# PE 40:9

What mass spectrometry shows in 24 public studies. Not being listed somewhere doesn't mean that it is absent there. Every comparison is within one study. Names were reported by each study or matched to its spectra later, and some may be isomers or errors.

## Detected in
* liver (Mus musculus)  4 studies
* blood plasma (Homo sapiens)  3 studies
* skeletal muscle (Mus musculus)  3 studies
* retina (Mus musculus)  3 studies
* kidney (Mus musculus)  2 studies
* fruit (Fragaria x ananassa)  1 study
* BT-549 cells (Homo sapiens)  1 study
* prostate (Homo sapiens)  1 study
* brain organoids (Homo sapiens)  1 study
* brown adipose tissue (Mus musculus)  1 study
* sciatic nerve (Mus musculus)  1 study
* blood plasma (Mus musculus)  1 study
* epididymal adipose tissue (Mus musculus)  1 study
* cerebral cortex (Mus musculus)  1 study
* CH12 cells (Mus musculus)  1 study
* lung (Mus musculus)  1 study
* lung (Mus musculus with Mycobacterium tuberculosis)  1 study
* heart (Mus musculus)  1 study
* mPDAC1 cells (Mus musculus)  1 study
* pancreatic cancer cells (Mus musculus)  1 study
* brain (Mus musculus)  1 study
* leaf (Ocimum basilicum)  1 study
* fruit (Solanum lycopersicum)  1 study

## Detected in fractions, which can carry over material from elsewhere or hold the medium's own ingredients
* gastrocnemius muscle, mitochondria (Rattus norvegicus)  1 study

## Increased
* human BT-549 breast cancer cells | eleostearic acid (25 µM, 8 h) vs vehicle, both with non-targeting siRNA | 20-fold (n=3)
* human BT-549 breast cancer cells | eleostearic acid (25 µM, 8 h) vs vehicle, both with ACSL1 siRNA | 20-fold (n=3)
* kidney of mice | db/db diabetic vs db/m control | 2.3-fold (n=5)
* lung of adult female BALB/c mice | 12 weeks after Mycobacterium tuberculosis infection vs uninfected | 2-fold (n=5)
* mouse pancreatic ductal adenocarcinoma mPDAC1 cells cultured in RPMI | alpha-eleostearic acid (50 uM, 24 h) vs vehicle, in RPMI | 460-fold (n=3)
* mouse pancreatic ductal adenocarcinoma mPDAC1 cells cultured in tumor interstitial fluid medium (TIFM) | alpha-eleostearic acid (50 uM, 24 h) vs vehicle, in TIFM | 2700-fold (n=3)
* mouse pancreatic ductal adenocarcinoma mPDAC1 cells cultured in TIFM supplemented with arginine (1.149 mM) | alpha-eleostearic acid (50 uM, 24 h) vs vehicle, in TIFM plus arginine | 3000-fold (n=3)
* mouse mPDAC1 pancreatic cancer cells cultured in RPMI | tung oil-BSA vs fatty acid-free BSA, cells in RPMI | 560-fold (n=3)
* mouse mPDAC1 pancreatic cancer cells cultured in TIFM (tumor interstitial fluid medium) | tung oil-BSA vs fatty acid-free BSA, cells in TIFM | 370-fold (n=3)
* retina of mice | db/db diabetic vs db/m control | 1.6-fold (n=10)
* sciatic nerve of mice | db/db diabetic vs db/m control | 1.7-fold (n=10)

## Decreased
* cerebral cortex of male C57BL/6J mice | aged (112 weeks) vs young (8 weeks) | 3.3-fold (n=5)
* liver of male C57BL/6J mice | aged (112 weeks) vs young (8 weeks) | 2-fold (n=5)
* left supraspinatus muscle of rats | 30 days after rotator cuff tear vs before tear | 2-fold (n=5)